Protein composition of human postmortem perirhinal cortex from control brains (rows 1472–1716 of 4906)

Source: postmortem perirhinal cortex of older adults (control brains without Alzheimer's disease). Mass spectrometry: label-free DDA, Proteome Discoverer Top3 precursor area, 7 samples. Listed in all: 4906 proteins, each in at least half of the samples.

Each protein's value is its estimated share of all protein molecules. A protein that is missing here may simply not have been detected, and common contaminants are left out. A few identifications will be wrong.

{"Symbol": "CCK", "Protein": "Cholecystokinin", "Abundance (ppm)": 84}
{"Symbol": "MTM1", "Protein": "Myotubularin", "Abundance (ppm)": 84}
{"Symbol": "ECHDC1", "Protein": "Ethylmalonyl-CoA decarboxylase", "Abundance (ppm)": 84}
{"Symbol": "CACNA1B", "Protein": "Voltage-dependent N-type calcium channel subunit alpha-1B", "Abundance (ppm)": 83}
{"Symbol": "AIFM1", "Protein": "Apoptosis-inducing factor 1, mitochondrial", "Abundance (ppm)": 83}
{"Symbol": "AGPAT1", "Protein": "1-acyl-sn-glycerol-3-phosphate acyltransferase alpha", "Abundance (ppm)": 83}
{"Symbol": "PSME2", "Protein": "Proteasome activator complex subunit 2", "Abundance (ppm)": 83}
{"Symbol": "PEF1", "Protein": "Peflin", "Abundance (ppm)": 83}
{"Symbol": "ATP1B3", "Protein": "Sodium/potassium-transporting ATPase subunit beta-3", "Abundance (ppm)": 83}
{"Symbol": "FABP7", "Protein": "Fatty acid-binding protein, brain", "Abundance (ppm)": 83}
{"Symbol": "TWF2", "Protein": "Twinfilin-2", "Abundance (ppm)": 83}
{"Symbol": "CLASP2", "Protein": "CLIP-associating protein 2", "Abundance (ppm)": 82}
{"Symbol": "SIPA1L1", "Protein": "Signal-induced proliferation-associated 1-like protein 1", "Abundance (ppm)": 82}
{"Symbol": "WARS1", "Protein": "Tryptophan--tRNA ligase, cytoplasmic", "Abundance (ppm)": 82}
{"Symbol": "GUCY1A1", "Protein": "Guanylate cyclase soluble subunit alpha-1", "Abundance (ppm)": 82}
{"Symbol": "NCL", "Protein": "Nucleolin", "Abundance (ppm)": 82}
{"Symbol": "GUCY1B1", "Protein": "Guanylate cyclase soluble subunit beta-1", "Abundance (ppm)": 82}
{"Symbol": "FSD1L", "Protein": "FSD1-like protein", "Abundance (ppm)": 82}
{"Symbol": "PRPSAP2", "Protein": "Phosphoribosyl pyrophosphate synthase-associated protein 2", "Abundance (ppm)": 82}
{"Symbol": "BCAS1", "Protein": "Breast carcinoma-amplified sequence 1", "Abundance (ppm)": 82}
{"Symbol": "TXNDC5", "Protein": "Thioredoxin domain-containing protein 5", "Abundance (ppm)": 82}
{"Symbol": "TANC2", "Protein": "Protein TANC2", "Abundance (ppm)": 82}
{"Symbol": "ARFGEF3", "Protein": "Brefeldin A-inhibited guanine nucleotide-exchange protein 3", "Abundance (ppm)": 82}
{"Symbol": "HNRNPA1", "Protein": "Heterogeneous nuclear ribonucleoprotein A1", "Abundance (ppm)": 82}
{"Symbol": "GRK6", "Protein": "G protein-coupled receptor kinase 6", "Abundance (ppm)": 81}
{"Symbol": "PTPN9", "Protein": "Tyrosine-protein phosphatase non-receptor type 9", "Abundance (ppm)": 81}
{"Symbol": "PLCL2", "Protein": "Inactive phospholipase C-like protein 2", "Abundance (ppm)": 81}
{"Symbol": "BCKDHA", "Protein": "2-oxoisovalerate dehydrogenase subunit alpha, mitochondrial", "Abundance (ppm)": 81}
{"Symbol": "PSIP1", "Protein": "PC4 and SFRS1-interacting protein", "Abundance (ppm)": 81}
{"Symbol": "NTM", "Protein": "Neurotrimin", "Abundance (ppm)": 81}
{"Symbol": "OAT", "Protein": "Ornithine aminotransferase, mitochondrial", "Abundance (ppm)": 81}
{"Symbol": "PIP4K2A", "Protein": "Phosphatidylinositol 5-phosphate 4-kinase type-2 alpha", "Abundance (ppm)": 81}
{"Symbol": "GAD1", "Protein": "Glutamate decarboxylase 1", "Abundance (ppm)": 81}
{"Symbol": "DDX5", "Protein": "Probable ATP-dependent RNA helicase DDX5", "Abundance (ppm)": 81}
{"Symbol": "SLC7A11", "Protein": "Cystine/glutamate transporter", "Abundance (ppm)": 81}
{"Symbol": "GRIA1", "Protein": "Glutamate receptor 1", "Abundance (ppm)": 81}
{"Symbol": "ENPP6", "Protein": "Glycerophosphocholine cholinephosphodiesterase ENPP6", "Abundance (ppm)": 81}
{"Symbol": "WASL", "Protein": "Actin nucleation-promoting factor WASL", "Abundance (ppm)": 81}
{"Symbol": "UQCRQ", "Protein": "Cytochrome b-c1 complex subunit 8", "Abundance (ppm)": 80}
{"Symbol": "TPP2", "Protein": "Tripeptidyl-peptidase 2", "Abundance (ppm)": 80}
{"Symbol": "PFDN2", "Protein": "Prefoldin subunit 2", "Abundance (ppm)": 80}
{"Symbol": "PTPRS", "Protein": "Receptor-type tyrosine-protein phosphatase S", "Abundance (ppm)": 80}
{"Symbol": "TMEM11", "Protein": "Transmembrane protein 11, mitochondrial", "Abundance (ppm)": 80}
{"Symbol": "GLIPR2", "Protein": "Golgi-associated plant pathogenesis-related protein 1", "Abundance (ppm)": 80}
{"Symbol": "PPME1", "Protein": "Protein phosphatase methylesterase 1", "Abundance (ppm)": 80}
{"Symbol": "PCBD1", "Protein": "Pterin-4-alpha-carbinolamine dehydratase", "Abundance (ppm)": 80}
{"Symbol": "NAA35", "Protein": "N-alpha-acetyltransferase 35, NatC auxiliary subunit", "Abundance (ppm)": 80}
{"Symbol": "TNC", "Protein": "Tenascin", "Abundance (ppm)": 80}
{"Symbol": "DECR1", "Protein": "2,4-dienoyl-CoA reductase [(3E)-enoyl-CoA-producing], mitochondrial", "Abundance (ppm)": 80}
{"Symbol": "ATP8A2", "Protein": "Phospholipid-transporting ATPase IB", "Abundance (ppm)": 80}
{"Symbol": "FUBP1", "Protein": "Far upstream element-binding protein 1", "Abundance (ppm)": 80}
{"Symbol": "STRN", "Protein": "Striatin", "Abundance (ppm)": 80}
{"Symbol": "ARHGAP26", "Protein": "Rho GTPase-activating protein 26", "Abundance (ppm)": 80}
{"Symbol": "H3-3A", "Protein": "Histone H3.3", "Abundance (ppm)": 80}
{"Symbol": "CCNY", "Protein": "Cyclin-Y", "Abundance (ppm)": 79}
{"Symbol": "MFSD4A", "Protein": "Major facilitator superfamily domain-containing protein 4A", "Abundance (ppm)": 79}
{"Symbol": "GAK", "Protein": "Cyclin-G-associated kinase", "Abundance (ppm)": 79}
{"Symbol": "PPP1CB", "Protein": "Serine/threonine-protein phosphatase PP1-beta catalytic subunit", "Abundance (ppm)": 79}
{"Symbol": "MAGI2", "Protein": "Membrane-associated guanylate kinase, WW and PDZ domain-containing protein 2", "Abundance (ppm)": 79}
{"Symbol": "ATE1", "Protein": "Arginyl-tRNA--protein transferase 1", "Abundance (ppm)": 79}
{"Symbol": "PTGDS", "Protein": "Prostaglandin-H2 D-isomerase", "Abundance (ppm)": 79}
{"Symbol": "IST1", "Protein": "IST1 homolog", "Abundance (ppm)": 79}
{"Symbol": "ADGRL1", "Protein": "Adhesion G protein-coupled receptor L1", "Abundance (ppm)": 79}
{"Symbol": "IMPDH2", "Protein": "Inosine-5'-monophosphate dehydrogenase 2", "Abundance (ppm)": 78}
{"Symbol": "SRSF3", "Protein": "Serine/arginine-rich splicing factor 3", "Abundance (ppm)": 78}
{"Symbol": "GCDH", "Protein": "Glutaryl-CoA dehydrogenase, mitochondrial", "Abundance (ppm)": 78}
{"Symbol": "GABRB3", "Protein": "Gamma-aminobutyric acid receptor subunit beta-3", "Abundance (ppm)": 78}
{"Symbol": "SLC12A2", "Protein": "Solute carrier family 12 member 2", "Abundance (ppm)": 78}
{"Symbol": "RPS29", "Protein": "Small ribosomal subunit protein uS14", "Abundance (ppm)": 78}
{"Symbol": "RPS27", "Protein": "Small ribosomal subunit protein eS27", "Abundance (ppm)": 78}
{"Symbol": "G3BP2", "Protein": "Ras GTPase-activating protein-binding protein 2", "Abundance (ppm)": 78}
{"Symbol": "RAB39B", "Protein": "Ras-related protein Rab-39B", "Abundance (ppm)": 78}
{"Symbol": "PDCD5", "Protein": "Programmed cell death protein 5", "Abundance (ppm)": 78}
{"Symbol": "PPP1R11", "Protein": "E3 ubiquitin-protein ligase PPP1R11", "Abundance (ppm)": 78}
{"Symbol": "ANP32A", "Protein": "Acidic leucine-rich nuclear phosphoprotein 32 family member A", "Abundance (ppm)": 78}
{"Symbol": "PLD3", "Protein": "5'-3' exonuclease PLD3", "Abundance (ppm)": 78}
{"Symbol": "RAP1GAP2", "Protein": "Rap1 GTPase-activating protein 2", "Abundance (ppm)": 77}
{"Symbol": "SERBP1", "Protein": "SERPINE1 mRNA-binding protein 1", "Abundance (ppm)": 77}
{"Symbol": "NGEF", "Protein": "Ephexin-1", "Abundance (ppm)": 77}
{"Symbol": "PGRMC2", "Protein": "Membrane-associated progesterone receptor component 2", "Abundance (ppm)": 77}
{"Symbol": "COPS5", "Protein": "COP9 signalosome complex subunit 5", "Abundance (ppm)": 77}
{"Symbol": "AVL9", "Protein": "Late secretory pathway protein AVL9 homolog", "Abundance (ppm)": 77}
{"Symbol": "SF3B1", "Protein": "Splicing factor 3B subunit 1", "Abundance (ppm)": 77}
{"Symbol": "HNRNPR", "Protein": "Heterogeneous nuclear ribonucleoprotein R", "Abundance (ppm)": 77}
{"Symbol": "TMEM30A", "Protein": "Cell cycle control protein 50A", "Abundance (ppm)": 77}
{"Symbol": "MAP6D1", "Protein": "MAP6 domain-containing protein 1", "Abundance (ppm)": 77}
{"Symbol": "TMEM109", "Protein": "Voltage-gated monoatomic cation channel TMEM109", "Abundance (ppm)": 76}
{"Symbol": "RPN2", "Protein": "Dolichyl-diphosphooligosaccharide--protein glycosyltransferase subunit 2", "Abundance (ppm)": 76}
{"Symbol": "PPM1H", "Protein": "Protein phosphatase 1H", "Abundance (ppm)": 76}
{"Symbol": "TIMM44", "Protein": "Mitochondrial import inner membrane translocase subunit TIM44", "Abundance (ppm)": 76}
{"Symbol": "IDH1", "Protein": "Isocitrate dehydrogenase [NADP] cytoplasmic", "Abundance (ppm)": 76}
{"Symbol": "OLFM1", "Protein": "Noelin", "Abundance (ppm)": 76}
{"Symbol": "DCTN1", "Protein": "Dynactin subunit 1", "Abundance (ppm)": 76}
{"Symbol": "PIK3R1", "Protein": "Phosphatidylinositol 3-kinase regulatory subunit alpha", "Abundance (ppm)": 76}
{"Symbol": "TGM2", "Protein": "Protein-glutamine gamma-glutamyltransferase 2", "Abundance (ppm)": 76}
{"Symbol": "DENR", "Protein": "Density-regulated protein", "Abundance (ppm)": 76}
{"Symbol": "STMN3", "Protein": "Stathmin-3", "Abundance (ppm)": 76}
{"Symbol": "GGT7", "Protein": "Glutathione hydrolase 7", "Abundance (ppm)": 76}
{"Symbol": "UBXN4", "Protein": "UBX domain-containing protein 4", "Abundance (ppm)": 75}
{"Symbol": "GRM3", "Protein": "Metabotropic glutamate receptor 3", "Abundance (ppm)": 75}
{"Symbol": "RBP1", "Protein": "Retinol-binding protein 1", "Abundance (ppm)": 75}
{"Symbol": "ALCAM", "Protein": "CD166 antigen", "Abundance (ppm)": 75}
{"Symbol": "AGAP1", "Protein": "Arf-GAP with GTPase, ANK repeat and PH domain-containing protein 1", "Abundance (ppm)": 75}
{"Symbol": "UQCRFS1", "Protein": "Cytochrome b-c1 complex subunit Rieske, mitochondrial", "Abundance (ppm)": 75}
{"Symbol": "MCCC2", "Protein": "Methylcrotonoyl-CoA carboxylase beta chain, mitochondrial", "Abundance (ppm)": 75}
{"Symbol": "NPLOC4", "Protein": "Nuclear protein localization protein 4 homolog", "Abundance (ppm)": 75}
{"Symbol": "DCC", "Protein": "Netrin receptor DCC", "Abundance (ppm)": 75}
{"Symbol": "PSMA6", "Protein": "Proteasome subunit alpha type-6", "Abundance (ppm)": 75}
{"Symbol": "PPP2R5E", "Protein": "Serine/threonine-protein phosphatase 2A 56 kDa regulatory subunit epsilon isoform", "Abundance (ppm)": 75}
{"Symbol": "KLC2", "Protein": "Kinesin light chain 2", "Abundance (ppm)": 75}
{"Symbol": "BCKDK", "Protein": "Branched-chain alpha-ketoacid dehydrogenase kinase", "Abundance (ppm)": 75}
{"Symbol": "NENF", "Protein": "Neudesin", "Abundance (ppm)": 75}
{"Symbol": "ALDH16A1", "Protein": "Aldehyde dehydrogenase family 16 member A1", "Abundance (ppm)": 74}
{"Symbol": "MB21D2", "Protein": "Nucleotidyltransferase MB21D2", "Abundance (ppm)": 74}
{"Symbol": "VPS4A", "Protein": "Vacuolar protein sorting-associated protein 4A", "Abundance (ppm)": 74}
{"Symbol": "PLPP1", "Protein": "Phospholipid phosphatase 1", "Abundance (ppm)": 74}
{"Symbol": "PRPF8", "Protein": "Pre-mRNA-processing-splicing factor 8", "Abundance (ppm)": 74}
{"Symbol": "EHD4", "Protein": "EH domain-containing protein 4", "Abundance (ppm)": 74}
{"Symbol": "MPI", "Protein": "Mannose-6-phosphate isomerase", "Abundance (ppm)": 74}
{"Symbol": "DIP2B", "Protein": "Disco-interacting protein 2 homolog B", "Abundance (ppm)": 74}
{"Symbol": "IPO5", "Protein": "Importin-5", "Abundance (ppm)": 74}
{"Symbol": "CBS", "Protein": "Cystathionine beta-synthase", "Abundance (ppm)": 73}
{"Symbol": "SAFB", "Protein": "Scaffold attachment factor B1", "Abundance (ppm)": 73}
{"Symbol": "DYNC1LI1", "Protein": "Cytoplasmic dynein 1 light intermediate chain 1", "Abundance (ppm)": 73}
{"Symbol": "DHX15", "Protein": "ATP-dependent RNA helicase DHX15", "Abundance (ppm)": 73}
{"Symbol": "RPL29", "Protein": "Large ribosomal subunit protein eL29", "Abundance (ppm)": 73}
{"Symbol": "AJM1", "Protein": "Apical junction component 1 homolog", "Abundance (ppm)": 73}
{"Symbol": "PLAA", "Protein": "Phospholipase A-2-activating protein", "Abundance (ppm)": 73}
{"Symbol": "ITIH4", "Protein": "Inter-alpha-trypsin inhibitor heavy chain H4", "Abundance (ppm)": 73}
{"Symbol": "CAPS", "Protein": "Calcyphosin", "Abundance (ppm)": 73}
{"Symbol": "SCYL1", "Protein": "N-terminal kinase-like protein", "Abundance (ppm)": 73}
{"Symbol": "GJA1", "Protein": "Gap junction alpha-1 protein", "Abundance (ppm)": 73}
{"Symbol": "OCIAD1", "Protein": "OCIA domain-containing protein 1", "Abundance (ppm)": 73}
{"Symbol": "MARK2", "Protein": "Serine/threonine-protein kinase MARK2", "Abundance (ppm)": 72}
{"Symbol": "ABHD10", "Protein": "Palmitoyl-protein thioesterase ABHD10, mitochondrial", "Abundance (ppm)": 72}
{"Symbol": "MAG", "Protein": "Myelin-associated glycoprotein", "Abundance (ppm)": 72}
{"Symbol": "POTEF", "Protein": "POTE ankyrin domain family member F", "Abundance (ppm)": 72}
{"Symbol": "SYT12", "Protein": "Synaptotagmin-12", "Abundance (ppm)": 72}
{"Symbol": "MTDH", "Protein": "Protein LYRIC", "Abundance (ppm)": 72}
{"Symbol": "VPS8", "Protein": "Vacuolar protein sorting-associated protein 8 homolog", "Abundance (ppm)": 72}
{"Symbol": "PSMA4", "Protein": "Proteasome subunit alpha type-4", "Abundance (ppm)": 72}
{"Symbol": "EMC1", "Protein": "ER membrane protein complex subunit 1", "Abundance (ppm)": 72}
{"Symbol": "ATP6V0A1", "Protein": "V-type proton ATPase 116 kDa subunit a 1", "Abundance (ppm)": 72}
{"Symbol": "RFTN1", "Protein": "Raftlin", "Abundance (ppm)": 71}
{"Symbol": "CALU", "Protein": "Calumenin", "Abundance (ppm)": 71}
{"Symbol": "HMGN3", "Protein": "High mobility group nucleosome-binding domain-containing protein 3", "Abundance (ppm)": 71}
{"Symbol": "ADCY1", "Protein": "Adenylate cyclase type 1", "Abundance (ppm)": 71}
{"Symbol": "CAB39", "Protein": "Calcium-binding protein 39", "Abundance (ppm)": 71}
{"Symbol": "SLC1A4", "Protein": "Neutral amino acid transporter A", "Abundance (ppm)": 71}
{"Symbol": "OPHN1", "Protein": "Oligophrenin-1", "Abundance (ppm)": 71}
{"Symbol": "EIF3L", "Protein": "Eukaryotic translation initiation factor 3 subunit L", "Abundance (ppm)": 71}
{"Symbol": "NAE1", "Protein": "NEDD8-activating enzyme E1 regulatory subunit", "Abundance (ppm)": 71}
{"Symbol": "DAAM2", "Protein": "Disheveled-associated activator of morphogenesis 2", "Abundance (ppm)": 71}
{"Symbol": "PGBD5", "Protein": "PiggyBac transposable element-derived protein 5", "Abundance (ppm)": 71}
{"Symbol": "GPX1", "Protein": "Glutathione peroxidase 1", "Abundance (ppm)": 71}
{"Symbol": "KYAT3", "Protein": "Kynurenine--oxoglutarate transaminase 3", "Abundance (ppm)": 71}
{"Symbol": "CHP1", "Protein": "Calcineurin B homologous protein 1", "Abundance (ppm)": 71}
{"Symbol": "ILF2", "Protein": "Interleukin enhancer-binding factor 2", "Abundance (ppm)": 71}
{"Symbol": "SYNGR1", "Protein": "Synaptogyrin-1", "Abundance (ppm)": 71}
{"Symbol": "LMNB1", "Protein": "Lamin-B1", "Abundance (ppm)": 70}
{"Symbol": "GART", "Protein": "Trifunctional purine biosynthetic protein adenosine-3", "Abundance (ppm)": 70}
{"Symbol": "SRP68", "Protein": "Signal recognition particle subunit SRP68", "Abundance (ppm)": 70}
{"Symbol": "RTCA", "Protein": "RNA 3'-terminal phosphate cyclase", "Abundance (ppm)": 70}
{"Symbol": "BRSK2", "Protein": "Serine/threonine-protein kinase BRSK2", "Abundance (ppm)": 70}
{"Symbol": "SLC25A46", "Protein": "Mitochondrial outer membrane protein SLC25A46", "Abundance (ppm)": 70}
{"Symbol": "NOP56", "Protein": "Nucleolar protein 56", "Abundance (ppm)": 70}
{"Symbol": "CDIPT", "Protein": "CDP-diacylglycerol--inositol 3-phosphatidyltransferase", "Abundance (ppm)": 70}
{"Symbol": "SEMA4D", "Protein": "Semaphorin-4D", "Abundance (ppm)": 70}
{"Symbol": "NID2", "Protein": "Nidogen-2", "Abundance (ppm)": 70}
{"Symbol": "PPP1R1B", "Protein": "Protein phosphatase 1 regulatory subunit 1B", "Abundance (ppm)": 70}
{"Symbol": "ARHGEF11", "Protein": "Rho guanine nucleotide exchange factor 11", "Abundance (ppm)": 70}
{"Symbol": "MARK1", "Protein": "Serine/threonine-protein kinase MARK1", "Abundance (ppm)": 70}
{"Symbol": "VPS11", "Protein": "Vacuolar protein sorting-associated protein 11 homolog", "Abundance (ppm)": 70}
{"Symbol": "TSNAX", "Protein": "Translin-associated protein X", "Abundance (ppm)": 70}
{"Symbol": "PRUNE2", "Protein": "Protein prune homolog 2", "Abundance (ppm)": 69}
{"Symbol": "EHD1", "Protein": "EH domain-containing protein 1", "Abundance (ppm)": 69}
{"Symbol": "PSMD13", "Protein": "26S proteasome non-ATPase regulatory subunit 13", "Abundance (ppm)": 69}
{"Symbol": "PGM3", "Protein": "Phosphoacetylglucosamine mutase", "Abundance (ppm)": 69}
{"Symbol": "CPNE3", "Protein": "Copine-3", "Abundance (ppm)": 69}
{"Symbol": "PICK1", "Protein": "PRKCA-binding protein", "Abundance (ppm)": 69}
{"Symbol": "ADSS2", "Protein": "Adenylosuccinate synthetase isozyme 2", "Abundance (ppm)": 69}
{"Symbol": "ARPC3", "Protein": "Actin-related protein 2/3 complex subunit 3", "Abundance (ppm)": 69}
{"Symbol": "SLC25A23", "Protein": "Mitochondrial adenyl nucleotide antiporter SLC25A23", "Abundance (ppm)": 69}
{"Symbol": "MARS1", "Protein": "Methionine--tRNA ligase, cytoplasmic", "Abundance (ppm)": 69}
{"Symbol": "LARS2", "Protein": "Leucine--tRNA ligase, mitochondrial", "Abundance (ppm)": 69}
{"Symbol": "ACADM", "Protein": "Medium-chain specific acyl-CoA dehydrogenase, mitochondrial", "Abundance (ppm)": 69}
{"Symbol": "SHANK2", "Protein": "SH3 and multiple ankyrin repeat domains protein 2", "Abundance (ppm)": 69}
{"Symbol": "MCU", "Protein": "Calcium uniporter protein, mitochondrial", "Abundance (ppm)": 69}
{"Symbol": "EEA1", "Protein": "Early endosome antigen 1", "Abundance (ppm)": 69}
{"Symbol": "MACROD1", "Protein": "ADP-ribose glycohydrolase MACROD1", "Abundance (ppm)": 68}
{"Symbol": "MDK", "Protein": "Midkine", "Abundance (ppm)": 68}
{"Symbol": "ADRM1", "Protein": "Proteasomal ubiquitin receptor ADRM1", "Abundance (ppm)": 68}
{"Symbol": "AHNAK2", "Protein": "Protein AHNAK2", "Abundance (ppm)": 68}
{"Symbol": "EXOC2", "Protein": "Exocyst complex component 2", "Abundance (ppm)": 68}
{"Symbol": "HPCAL1", "Protein": "Hippocalcin-like protein 1", "Abundance (ppm)": 68}
{"Symbol": "B4GAT1", "Protein": "Beta-1,4-glucuronyltransferase 1", "Abundance (ppm)": 68}
{"Symbol": "LRRC40", "Protein": "Leucine-rich repeat-containing protein 40", "Abundance (ppm)": 68}
{"Symbol": "SLC27A4", "Protein": "Long-chain fatty acid transport protein 4", "Abundance (ppm)": 67}
{"Symbol": "KIF3A", "Protein": "Kinesin-like protein KIF3A", "Abundance (ppm)": 67}
{"Symbol": "LONRF2", "Protein": "LON peptidase N-terminal domain and RING finger protein 2", "Abundance (ppm)": 67}
{"Symbol": "RAB13", "Protein": "Ras-related protein Rab-13", "Abundance (ppm)": 67}
{"Symbol": "FN1", "Protein": "Fibronectin", "Abundance (ppm)": 67}
{"Symbol": "DMWD", "Protein": "Dystrophia myotonica WD repeat-containing protein", "Abundance (ppm)": 67}
{"Symbol": "TSTD1", "Protein": "Thiosulfate:glutathione sulfurtransferase", "Abundance (ppm)": 67}
{"Symbol": "PSMB3", "Protein": "Proteasome subunit beta type-3", "Abundance (ppm)": 67}
{"Symbol": "VTI1A", "Protein": "Vesicle transport through interaction with t-SNAREs homolog 1A", "Abundance (ppm)": 67}
{"Symbol": "RPS21", "Protein": "Small ribosomal subunit protein eS21", "Abundance (ppm)": 67}
{"Symbol": "CXADR", "Protein": "Coxsackievirus and adenovirus receptor", "Abundance (ppm)": 67}
{"Symbol": "BRAF", "Protein": "Serine/threonine-protein kinase B-raf", "Abundance (ppm)": 67}
{"Symbol": "NIT1", "Protein": "Deaminated glutathione amidase", "Abundance (ppm)": 66}
{"Symbol": "GRM2", "Protein": "Metabotropic glutamate receptor 2", "Abundance (ppm)": 66}
{"Symbol": "CHGB", "Protein": "Secretogranin-1", "Abundance (ppm)": 66}
{"Symbol": "TNIK", "Protein": "TRAF2 and NCK-interacting protein kinase", "Abundance (ppm)": 66}
{"Symbol": "TARDBP", "Protein": "TAR DNA-binding protein 43", "Abundance (ppm)": 66}
{"Symbol": "COQ9", "Protein": "Ubiquinone biosynthesis protein COQ9, mitochondrial", "Abundance (ppm)": 66}
{"Symbol": "GPC1", "Protein": "Glypican-1", "Abundance (ppm)": 66}
{"Symbol": "ERO1A", "Protein": "ERO1-like protein alpha", "Abundance (ppm)": 66}
{"Symbol": "PDK3", "Protein": "[Pyruvate dehydrogenase (acetyl-transferring)] kinase isozyme 3, mitochondrial", "Abundance (ppm)": 66}
{"Symbol": "CKAP5", "Protein": "Cytoskeleton-associated protein 5", "Abundance (ppm)": 66}
{"Symbol": "MMS19", "Protein": "MMS19 nucleotide excision repair protein homolog", "Abundance (ppm)": 66}
{"Symbol": "NIPSNAP3A", "Protein": "Protein NipSnap homolog 3A", "Abundance (ppm)": 66}
{"Symbol": "EHD2", "Protein": "EH domain-containing protein 2", "Abundance (ppm)": 66}
{"Symbol": "RAB24", "Protein": "Ras-related protein Rab-24", "Abundance (ppm)": 66}
{"Symbol": "DOCK4", "Protein": "Dedicator of cytokinesis protein 4", "Abundance (ppm)": 66}
{"Symbol": "NDUFV3", "Protein": "NADH dehydrogenase [ubiquinone] flavoprotein 3, mitochondrial", "Abundance (ppm)": 65}
{"Symbol": "SLC17A6", "Protein": "Vesicular glutamate transporter 2", "Abundance (ppm)": 65}
{"Symbol": "PPM1F", "Protein": "Protein phosphatase 1F", "Abundance (ppm)": 65}
{"Symbol": "OSBPL1A", "Protein": "Oxysterol-binding protein-related protein 1", "Abundance (ppm)": 65}
{"Symbol": "SOD3", "Protein": "Extracellular superoxide dismutase [Cu-Zn]", "Abundance (ppm)": 65}
{"Symbol": "BDH1", "Protein": "D-beta-hydroxybutyrate dehydrogenase, mitochondrial", "Abundance (ppm)": 65}
{"Symbol": "SLC6A11", "Protein": "Sodium- and chloride-dependent GABA transporter 3", "Abundance (ppm)": 65}
{"Symbol": "SURF4", "Protein": "Surfeit locus protein 4", "Abundance (ppm)": 65}
{"Symbol": "RAPGEF4", "Protein": "Rap guanine nucleotide exchange factor 4", "Abundance (ppm)": 65}
{"Symbol": "UBA3", "Protein": "NEDD8-activating enzyme E1 catalytic subunit", "Abundance (ppm)": 65}
{"Symbol": "ATPAF1", "Protein": "ATP synthase mitochondrial F1 complex assembly factor 1", "Abundance (ppm)": 65}
{"Symbol": "PDHX", "Protein": "Pyruvate dehydrogenase protein X component, mitochondrial", "Abundance (ppm)": 65}
{"Symbol": "ABHD12", "Protein": "Lysophosphatidylserine lipase ABHD12", "Abundance (ppm)": 65}
{"Symbol": "TMOD1", "Protein": "Tropomodulin-1", "Abundance (ppm)": 65}
{"Symbol": "CAMSAP2", "Protein": "Calmodulin-regulated spectrin-associated protein 2", "Abundance (ppm)": 65}
{"Symbol": "PSMB4", "Protein": "Proteasome subunit beta type-4", "Abundance (ppm)": 65}
{"Symbol": "GALK1", "Protein": "Galactokinase", "Abundance (ppm)": 64}
{"Symbol": "UBE2V1", "Protein": "Ubiquitin-conjugating enzyme E2 variant 1", "Abundance (ppm)": 64}
{"Symbol": "C11orf68", "Protein": "UPF0696 protein C11orf68", "Abundance (ppm)": 64}
{"Symbol": "RPTOR", "Protein": "Regulatory-associated protein of mTOR", "Abundance (ppm)": 64}
{"Symbol": "RPS10", "Protein": "Small ribosomal subunit protein eS10", "Abundance (ppm)": 64}